# Ubiquitin-like FUBI-ribosomal protein eS30 fusion protein (FAU) in Homo sapiens (entries 1 to 295 of 887)

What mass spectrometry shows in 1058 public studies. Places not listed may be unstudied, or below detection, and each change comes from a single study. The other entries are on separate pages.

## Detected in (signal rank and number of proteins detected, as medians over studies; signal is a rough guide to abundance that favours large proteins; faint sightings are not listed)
ES-2 cells: rank 29 of 4800 (1 study)
KM12 cells: rank 39 of 6700 (1 study)
IGROV1 cells: rank 39 of 5200 (1 study)
NIH:OVCAR-3 cells: rank 40 of 4900 (1 study)
OVSAHO cells: rank 52 of 5000 (1 study)
NCI-H660 cells: rank 83 of 9500 (1 study)
hematopoietic stem cells: rank 53 of 3500 (1 study)
JHOC-5 cells: rank 80 of 6900 (2 studies, 41 to 120)
SK-N-BE(2)-C cells: rank 66 of 4700 (1 study)
LPS141 cells: rank 81 of 6600 (1 study)
imBMEP-A cells: rank 59 of 3500 (1 study)
CaOV3 cells: rank 71 of 5000 (1 study)
SK-MEL-2 cells: rank 84 of 6600 (1 study)
KURAMOCHI cells: rank 75 of 5100 (1 study)
lymphoma cell lines: rank 120 of 9100 (1 study)
SK-MEL-147 cells: rank 110 of 8000 (1 study)
jejunal enteroids: rank 110 of 6700 (1 study)
A431 cells: rank 110 of 6200 (2 studies, 74 to 150)
BLM cells: rank 120 of 7700 (1 study)
microglia: rank 120 of 7200 (1 study)
QBI-293 cells: rank 130 of 7000 (1 study)
brain endothelial cells: rank 150 of 8500 (1 study)
skin organoid epidermis: rank 140 of 7100 (1 study)
colon cancer cells: rank 130 of 6100 (1 study)
kidney endothelial cells: rank 160 of 8500 (1 study)
hCMEC/D3 cells: rank 130 of 5500 (2 studies, 130 to 140)
SK-BR-3 cells: rank 120 of 4500 (2 studies, 83 to 160)
HEK293 Flp-In cells: rank 170 of 8400 (1 study)
lung adenocarcinoma cells: rank 140 of 5600 (3 studies, 130 to 310)
MEG-01 cells: rank 160 of 7300 (2 studies, 68 to 250)
aortic smooth muscle cells: rank 140 of 5300 (1 study)
VL-17A cells: rank 150 of 6100 (1 study)
colorectal adenoma: rank 140 of 5200 (2 studies, 82 to 200)
lung endothelial cells: rank 180 of 8500 (1 study)
duodenum: rank 69 of 1200 (1 study)
medulloblastoma tumor: rank 190 of 8300 (1 study)
HUVEC: rank 170 of 6500 (5 studies, 140 to 2000)
LP-1 cells: rank 190 of 8100 (1 study)
H441 cells: rank 200 of 7600 (3 studies, 110 to 220)
blood outgrowth endothelial cells: rank 210 of 8300 (1 study)
HT-29 cells: rank 200 of 7500 (5 studies, 35 to 820)
MelJuSo cells: rank 190 of 6700 (1 study)
fibroblasts: rank 160 of 4700 (5 studies, 100 to 1600)
liver endothelial cells: rank 210 of 8400 (1 study)
OPM-2 cells: rank 210 of 8100 (1 study)
Flp-In 293 cells: rank 210 of 7700 (1 study)
HD-MB03 cells: rank 160 of 4300 (2 studies, 99 to 220)
NCI-H23 cells: rank 180 of 5400 (2 studies, 120 to 240)
melanoma: rank 220 of 7300 (3 studies, 110 to 2200)
H1299 cells: rank 220 of 7300 (3 studies, 90 to 4200)
melanoma tumor: rank 140 of 2700 (1 study)
CD8+ CAR-T cells: rank 210 of 6400 (1 study)
oral squamous cell carcinoma: rank 180 of 4600 (1 study)
H460 cells: rank 180 of 4800 (2 studies, 120 to 240)
K562 cells: rank 200 of 5900 (20 studies, middle half 87 to 460)
inner foreskin: rank 64 of 580 (1 study)
HMEC-1 cells: rank 150 of 3300 (1 study)
neural progenitor cells: rank 230 of 7300 (3 studies, 200 to 840)
EGI-1 cells: rank 210 of 5800 (1 study)
NT2 cells: rank 220 of 6100 (2 studies, 61 to 390)
Panc 10.05 cells: rank 220 of 5500 (1 study)
HCT-15 cells: rank 230 of 5900 (2 studies, 210 to 240)
outer foreskin: rank 73 of 600 (1 study)
A2780 cells: rank 240 of 6100 (4 studies, 26 to 1400)
adipose-derived stem cells: rank 170 of 3100 (1 study)
iPSC-derived neurons: rank 250 of 6800 (4 studies, 88 to 760)
PC-3 cells: rank 270 of 7200 (6 studies, 100 to 2000)
iPSC-derived endothelial cells: rank 270 of 6700 (1 study)
iPSC-derived dopaminergic neurons: rank 320 of 8800 (1 study)
trophectoderm-like cells: rank 320 of 8600 (1 study)
A375R cells: rank 260 of 5600 (1 study)
pancreatic islets: rank 240 of 4700 (3 studies, 160 to 1500)
MDA-MB-415 cells: rank 220 of 4000 (1 study)
jejunal mucosa: rank 290 of 6400 (1 study)
cardiac endothelial cells: rank 330 of 8400 (1 study)
articular chondrocytes: rank 310 of 7200 (1 study)
rectal cancer: rank 230 of 4000 (1 study)
NCI-H2030 cells: rank 280 of 5600 (2 studies, 95 to 460)
spleen: rank 210 of 3200 (1 study)
SW1990 cells: rank 310 of 7000 (1 study)
Huh7 cells: rank 340 of 7400 (9 studies, middle half 170 to 650)
skin fibroblasts: rank 280 of 5000 (4 studies, 130 to 1000)
epidermis of skin equivalent: rank 240 of 3700 (1 study)
MM.1S cells: rank 310 of 5900 (7 studies, 100 to 4700)
Huh7 xenograft tumor (Homo sapiens with Mus musculus): rank 260 of 4400 (1 study)
T24 cells: rank 300 of 5700 (3 studies, 92 to 3300)
MFM223 and MDA-MB-231 cells: rank 340 of 6900 (1 study)
pluripotent stem cells: rank 310 of 5600 (1 study)
endothelial colony forming cells: rank 370 of 8300 (1 study)
limbal epithelial stem cells: rank 260 of 4100 (1 study)
HAP1 cells: rank 350 of 7100 (11 studies, middle half 170 to 1900)
Merkel cell carcinoma xenograft tumor (Homo sapiens with Mus musculus): rank 440 of 11000 (1 study)
bone marrow mesenchymal progenitor cells: rank 250 of 3500 (1 study)
thyroid gland: rank 230 of 2800 (2 studies, 220 to 230)
Ramos cells: rank 290 of 4500 (5 studies, 82 to 800)
KM12C cells: rank 370 of 6800 (1 study)
MCF10A cells: rank 310 of 4900 (8 studies, middle half 210 to 640)
brain organoids (Homo sapiens with Oropouche virus): rank 330 of 5200 (1 study)
MV4-11 cells: rank 370 of 6300 (6 studies, 130 to 2800)
Calu-3 cells (Homo sapiens with Severe acute respiratory syndrome coronavirus 2): rank 400 of 7400 (3 studies, 380 to 2300)
PEO1 cells: rank 370 of 6300 (1 study)
stratum corneum: rank 280 of 3500 (1 study)
IMR-90 cells: rank 410 of 7500 (1 study)
KCNR cells: rank 460 of 8700 (1 study)
OV231 cells: rank 420 of 7200 (1 study)
Mast97 cells: rank 460 of 8700 (1 study)
A375 cells: rank 380 of 5900 (14 studies, middle half 200 to 1400)
MOLM-13 cells: rank 380 of 5800 (3 studies, 68 to 610)
iPSC-derived midbrain progenitor cells: rank 410 of 6700 (1 study)
HEK293 cells: rank 400 of 6000 (41 studies, middle half 220 to 800)
hTERT RPE-1 cells: rank 360 of 4900 (2 studies, 130 to 590)
MAST109 cells: rank 480 of 8700 (1 study)
OV81.2 cells: rank 440 of 7200 (1 study)
low-grade serous ovarian carcinoma cell lines: rank 380 of 5500 (1 study)
AGS cells: rank 380 of 5300 (3 studies, 210 to 530)
coronary artery endothelial cells: rank 360 of 4700 (3 studies, 240 to 740)
teratoma: rank 310 of 3400 (1 study)
SH-SY5Y cells: rank 450 of 7100 (15 studies, middle half 370 to 980)
glioma stem cells: rank 490 of 8500 (2 studies, 310 to 670)
SNU-387 cells: rank 420 of 6300 (2 studies, 320 to 520)
KM12SM cells: rank 440 of 6700 (1 study)
HT-1080 cells: rank 380 of 5000 (5 studies, 120 to 2000)
OVCAR-8 cells: rank 420 of 6000 (3 studies, 150 to 3100)
HMy2.C1R cells: rank 480 of 7700 (1 study)
22Rv1 cells: rank 380 of 4700 (6 studies, 86 to 1500)
LGG275 astrocytoma cells: rank 410 of 5300 (1 study)
BT-474 cells: rank 440 of 6100 (3 studies, 130 to 2000)
umbilical vein endothelial cells: rank 410 of 5400 (5 studies, 140 to 890)
colon goblet cells: rank 460 of 6800 (1 study)
SD-1 cells: rank 430 of 5700 (1 study)
SEM cells: rank 520 of 8100 (1 study)
A549-ACE2 cells (Homo sapiens with Severe acute respiratory syndrome-related coronavirus): rank 440 of 5700 (1 study)
EOL-1 cells: rank 440 of 5900 (1 study)
H1975 cells: rank 330 of 3000 (1 study)
Jurkat cells: rank 470 of 6000 (16 studies, middle half 170 to 800)
endothelial cells: rank 190 of 1000 (1 study)
OVCAR-3 cells: rank 520 of 7300 (3 studies, 350 to 550)
HFF-1 cells: rank 450 of 5400 (3 studies, 41 to 960)
jejunal enterocytes: rank 480 of 6200 (1 study)
SK-OV-3 cells: rank 400 of 3900 (5 studies, 59 to 1800)
pancreas: rank 380 of 3600 (6 studies, 32 to 560)
T-REx-293 cells: rank 540 of 7100 (2 studies, 210 to 870)
C3A cells: rank 380 of 3400 (1 study)
hepatic stellate cells: rank 530 of 6400 (1 study)
Huh7 cells (Homo sapiens with Dengue virus): rank 280 of 1800 (1 study)
TIG-3 cells: rank 540 of 6700 (1 study)
CuFi-5 cells: rank 400 of 3700 (1 study)
HCC1937 cells: rank 430 of 4100 (1 study)
1321N1 cells: rank 700 of 11000 (1 study)
LS180 cells: rank 710 of 11000 (1 study)
induced pluripotent stem cells: rank 590 of 7500 (16 studies, middle half 230 to 1300)
HepG2 cells: rank 530 of 6200 (19 studies, middle half 170 to 940)
induced hepatocytes: rank 520 of 5900 (1 study)
bile duct: rank 200 of 880 (1 study)
Huh7 cells (Homo sapiens with Poliovirus): rank 290 of 1800 (1 study)
Huh7 cells (Homo sapiens with Zika virus): rank 290 of 1800 (1 study)
iPSC-derived astrocytes: rank 570 of 6900 (3 studies, 160 to 850)
dermal fibroblasts: rank 530 of 5800 (7 studies, 180 to 2200)
esophagus: rank 470 of 4600 (4 studies, 140 to 3100)
BEAS-2B cells: rank 350 of 2500 (1 study)
SK-N-BE(2) cells: rank 570 of 6600 (2 studies, 190 to 940)
intermediate monocytes: rank 450 of 4100 (1 study)
esophageal epithelium: rank 360 of 2500 (1 study)
SUM159PT cells: rank 520 of 5400 (4 studies, 300 to 2100)
PLB-985 cells: rank 550 of 5900 (1 study)
prostate cancer cells: rank 660 of 8400 (2 studies, 120 to 1200)
B-ALL cells: rank 310 of 1800 (1 study)
BJ-5ta cells: rank 580 of 6400 (1 study)
cardiac microtissue: rank 420 of 3300 (1 study)
AsPC-1 cells: rank 500 of 4600 (2 studies, 370 to 630)
HEL92.1.7 cells: rank 570 of 5800 (1 study)
exocrine pancreas: rank 570 of 5800 (2 studies, 140 to 1000)
LUHMES cells: rank 520 of 4700 (2 studies, 270 to 760)
ChiPS4 cells: rank 480 of 3900 (1 study)
skin tumor: rank 630 of 6500 (1 study)
H1944 cells: rank 400 of 2700 (1 study)
U-937 cells: rank 600 of 5800 (5 studies, 310 to 3700)
ovary: rank 470 of 3600 (2 studies, 390 to 560)
A549 cells: rank 620 of 6200 (25 studies, middle half 320 to 2100)
LNCaP AI cells: rank 650 of 6700 (1 study)
intestinal organoid monolayers (Homo sapiens with microbial community): rank 630 of 6300 (1 study)
SW480 cells: rank 640 of 6500 (7 studies, 200 to 1200)
IMR-32 cells: rank 450 of 3200 (1 study)
VCaP cells: rank 630 of 6300 (2 studies, 490 to 780)
KG-1a cells: rank 620 of 6000 (1 study)
patient-derived tumoroids: rank 650 of 6600 (1 study)
SKM-1 cells: rank 620 of 6000 (1 study)
HBEC3-KT cells: rank 550 of 4600 (1 study)
skeletal muscle myotubes: rank 490 of 3600 (1 study)
LNCaP cells: rank 650 of 6300 (5 studies, 35 to 2300)
monocyte-derived macrophages: rank 580 of 5000 (8 studies, middle half 500 to 1100)
aortic endothelial cells: rank 650 of 6100 (2 studies, 110 to 1200)
iPSC-derived cardiac cells: rank 690 of 6800 (1 study)
UT-7 cells: rank 640 of 5900 (1 study)
liver sinusoidal endothelial cells: rank 700 of 6800 (1 study)
OE33 cells: rank 570 of 4600 (2 studies, 240 to 910)
SIG-M5 cells: rank 650 of 5800 (1 study)
CD4+ T cells: rank 750 of 7700 (3 studies, 210 to 970)
iPSC-derived neural stem cells: rank 330 of 1500 (1 study)
OCI-AML5 cells: rank 670 of 5900 (1 study)
HEK293T cells: rank 620 of 5100 (40 studies, middle half 300 to 1200)
Kasumi-1 cells: rank 630 of 5200 (2 studies, 540 to 730)
PSN1 cells: rank 830 of 8900 (1 study)
cardiac fibroblasts: rank 500 of 3200 (2 studies, 220 to 780)
patient-derived glioblastoma cells: rank 570 of 4100 (1 study)
RPMI-8226 cells: rank 620 of 4900 (3 studies, 220 to 2500)
H9 embryonic stem cells: rank 600 of 4600 (1 study)
SET-2 cells: rank 690 of 5900 (1 study)
RD cells: rank 790 of 7700 (2 studies, 670 to 920)
HepaRG cells: rank 420 of 2200 (3 studies, 420 to 660)
H1688 cells: rank 420 of 2200 (1 study)
myotubes: rank 460 of 2500 (1 study)
HL-60 cells: rank 680 of 5500 (4 studies, 69 to 2700)
transplanted colon organoids: rank 630 of 4700 (1 study)
CD8+ T cells: rank 480 of 2800 (2 studies, 180 to 790)
MDA-MB-231 cells: rank 620 of 4500 (31 studies, middle half 350 to 1500)
neural stem cells: rank 850 of 8400 (2 studies, 810 to 880)
A549-ACE2 cells (Homo sapiens with Severe acute respiratory syndrome coronavirus 2): rank 700 of 5700 (3 studies, 700 to 2900)
143B cells: rank 630 of 4500 (1 study)
U251 cells: rank 690 of 5400 (3 studies, 250 to 930)
RS4;11 cells: rank 720 of 5800 (1 study)
MD55A3 cells: rank 820 of 7700 (1 study)
A549-ACE2 cells: rank 710 of 5700 (3 studies, 510 to 2900)
brain: rank 640 of 4700 (5 studies, 620 to 1500)
chorionic villus: rank 250 of 680 (1 study)
HUVEC-CS cells: rank 730 of 5900 (1 study)
SKOV3-IP1 cells: rank 760 of 6300 (1 study)
MOLT-16 cells: rank 560 of 3400 (1 study)
PL45 cells: rank 480 of 2500 (1 study)
NCI-H1650 cells: rank 560 of 3300 (1 study)
BE(2)-C cells: rank 720 of 5400 (2 studies, 260 to 1200)
trophectoderm stem cells: rank 530 of 3000 (1 study)
exocrine pancreas parenchyma: rank 750 of 5900 (1 study)
MO3.13 cells: rank 420 of 1800 (2 studies, 390 to 450)
Huh-7 Lunet cells: rank 510 of 2700 (1 study)
medial ganglionic eminence: rank 270 of 760 (1 study)
RKO cells: rank 720 of 5200 (9 studies, middle half 670 to 1400)
embryonic stem cells: rank 830 of 7100 (6 studies, 380 to 3500)
NCI-H1975 cells: rank 730 of 5500 (2 studies, 150 to 1300)
HK-2 cells: rank 670 of 4600 (2 studies, 120 to 1200)
triple-negative breast cancer cells: rank 470 of 2300 (1 study)
ReN-derived astrocytes: rank 480 of 2300 (1 study)
MM6 cells: rank 760 of 5900 (1 study)
THP-1 cells: rank 650 of 4200 (14 studies, middle half 260 to 980)
THP-1 macrophages: rank 700 of 4800 (8 studies, middle half 460 to 810)
prostate cancer organoids: rank 840 of 7100 (1 study)
Panc-1 cells: rank 740 of 5300 (7 studies, 86 to 1400)
cultured cancer cells: rank 930 of 8300 (1 study)
HMC3 cells: rank 920 of 8100 (2 studies, 510 to 1300)
pancreatic stellate cells: rank 330 of 1000 (1 study)
epidermal keratinocytes: rank 560 of 2900 (3 studies, 340 to 1100)
brainstem organoids: rank 560 of 3000 (1 study)
granulosa cells: rank 600 of 3400 (3 studies, 260 to 1000)
SK-MEL-28 cells: rank 870 of 7000 (2 studies, 600 to 1100)
KG-1 cells: rank 820 of 6000 (1 study)
pericytes (Homo sapiens with Severe acute respiratory syndrome coronavirus 2): rank 850 of 6500 (1 study)
SK-MEL-239 cells: rank 730 of 4700 (1 study)
RPTEC/TERT1 cells: rank 620 of 3300 (2 studies, 520 to 710)
cytotrophoblast progenitor cells: rank 580 of 2900 (1 study)
Expi293F cells: rank 630 of 3400 (1 study)
MIA PaCa-2 cells: rank 770 of 5200 (10 studies, middle half 430 to 890)
Mono-Mac-6 cells: rank 830 of 6000 (1 study)
iPSC-derived neural stem cells (Homo sapiens with Zika virus): rank 420 of 1500 (1 study)
intestine: rank 530 of 2400 (2 studies, 360 to 700)
SU.86.86 cells: rank 970 of 7900 (1 study)
CCRF-CEM cells: rank 660 of 3600 (1 study)
synovial fibroblasts: rank 700 of 4100 (2 studies, 490 to 920)
DAOY cells: rank 850 of 5900 (2 studies, 180 to 1500)
Ewing sarcoma cells: rank 950 of 7300 (1 study)
enteroids: rank 880 of 6300 (1 study)
NB4 cells: rank 780 of 4900 (2 studies, 680 to 880)
cerebellar white matter: rank 330 of 890 (1 study)
SaOS-2 cells: rank 820 of 5400 (2 studies, 110 to 1500)
HCT116 cells: rank 840 of 5600 (28 studies, middle half 370 to 1600)
A1847 cells: rank 740 of 4400 (1 study)
lateral ganglionic eminence: rank 310 of 770 (1 study)
H4 cells: rank 800 of 5100 (1 study)
HPDE cells: rank 570 of 2500 (1 study)
MCF7 cells: rank 770 of 4600 (27 studies, middle half 290 to 1200)
NUGC cells: rank 540 of 2200 (1 study)
cerebral organoids: rank 890 of 6100 (7 studies, 510 to 2700)
JeKo-1 cells: rank 850 of 5500 (1 study)
menstrual blood-derived mesenchymal stem cells: rank 410 of 1300 (1 study)
epidermis: rank 590 of 2600 (1 study)
activated CD4+ T cells: rank 670 of 3400 (1 study)
P12-ICHIKAWA cells: rank 670 of 3300 (1 study)
diffuse intrinsic pontine glioma cells: rank 600 of 2600 (1 study)
ovarian tumor: rank 1000 of 7300 (3 studies, 840 to 1400)
Caki-1 cells: rank 550 of 2200 (3 studies, 350 to 670)
luminal progenitor cells: rank 900 of 5800 (1 study)
SW620 cells: rank 840 of 5000 (6 studies, 270 to 1300)
iPSC-derived neural stem cells (Homo sapiens with Dengue virus): rank 460 of 1500 (1 study)
kidney: rank 590 of 2500 (3 studies, 560 to 1100)
cerebellar cortex: rank 330 of 790 (1 study)
ME-1 cells: rank 910 of 5800 (1 study)